Afp Alpha-fetoprotein in Mus musculus [P02772]

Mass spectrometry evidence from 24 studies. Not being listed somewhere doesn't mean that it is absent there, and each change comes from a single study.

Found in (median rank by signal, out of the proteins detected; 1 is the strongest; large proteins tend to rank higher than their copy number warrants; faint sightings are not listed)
* embryo head — no. 1 of 7400 (1 study)
* amniotic fluid — no. 1 of 530 (1 study)
* back skin — no. 13 of 3600 (1 study)
* cochlea — no. 23 of 1500 (1 study)
* cardiac outflow tract — no. 50 of 6200 (1 study)
* posterior presomitic mesoderm — no. 97 of 7400 (1 study)
* forepaw — no. 74 of 3500 (1 study)
* head — no. 130 of 5800 (1 study)
* anterior presomitic mesoderm — no. 160 of 7500 (1 study)
* lens — no. 130 of 3200 (1 study)
* tail tendon — no. 110 of 2300 (1 study)
* somites — no. 210 of 7500 (1 study)
* fetal liver HSPCs — no. 180 of 3800 (1 study)
* humerus — no. 59 of 240 (1 study)
* embryonic cerebral cortex — no. 800 of 6200 (2 studies, 75 to 1500)
* hepatocellular carcinoma tumor — no. 400 of 1100 (1 study)
* embryo — no. 1000 of 5700 (1 study)
* pancreatic epithelial cells — no. 1100 of 5400 (1 study)
* blood progenitor cells — no. 2300 of 8300 (1 study)
* retina — no. 3800 of 5800 (1 study)

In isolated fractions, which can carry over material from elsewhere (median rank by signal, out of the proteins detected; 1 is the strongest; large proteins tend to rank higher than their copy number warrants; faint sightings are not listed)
* pancreas, soluble fraction — no. 62 of 4000 (1 study)
* frontal cortex, synaptosomes — no. 70 of 3000 (1 study)

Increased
* GATA-2 -77 enhancer mutant vs wild type — FACS-sorted blood progenitor cells from mice — 1.8× (n=3)
* Pex2 knockout vs control — brainstem of 10-day-old mice — 4× (n=5)
* Pex2 knockout vs control — cerebellum of 10-day-old mice — 4.3× (n=5)
* Pex2 knockout vs control — cerebral cortex of 10-day-old mice — 5.2× (n=5)
* DEN-induced tumor vs saline-treated liver — mitochondria isolated from liver of adult C3H/HeJ mice — 8× (n=8)
* DEN-induced tumor vs nontumor tissue of DEN-treated mice — mitochondria isolated from liver of adult C3H/HeJ mice — 6.7× (n=9)
* MYC-driven hepatocellular carcinoma (MYC on) vs normal liver (MYC off) — liver of LAP-tTA/tetO-MYC mice — 17× (n=9)
* Oat knockout vs heterozygous — retina of Oat mutant mouse line — 3× (n=4)

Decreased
* postnatal day 30 vs postnatal day 1, wild type — whole lenses of postnatal day 30 C57BL/6J mice vs whole lenses of postnatal day 1 C57BL/6J mice — 1.5× (n=3)
* E15.5 vs E14 — neocortex lysate of CD-1 mice — 2.1× (n=3)
* 4 weeks vs 1 week of age — spleen of C57BL/6J mice — 3.1× (n=10)

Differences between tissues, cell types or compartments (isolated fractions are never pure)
* posterior PSM vs anterior PSM — Mus musculus — 1.6× higher (n=3)